dxs, 1-deoxy-D-xylulose-5-phosphate synthase, Gluconacetobacter diazotrophicus

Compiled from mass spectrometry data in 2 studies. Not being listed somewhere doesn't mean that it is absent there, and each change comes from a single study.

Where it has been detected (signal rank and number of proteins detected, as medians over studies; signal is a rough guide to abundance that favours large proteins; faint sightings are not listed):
- cultured cells; #480 of 690 (1 study)

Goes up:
- Gluconacetobacter diazotrophicus PAL5 cells grown to exponential phase; 2.5 mM CoCl2 vs untreated: 1.5x (n=3)
- Gluconacetobacter diazotrophicus PAL5 cell cultures; 3.5 mM zinc chloride (12 h) vs untreated: 1.8x (n=3)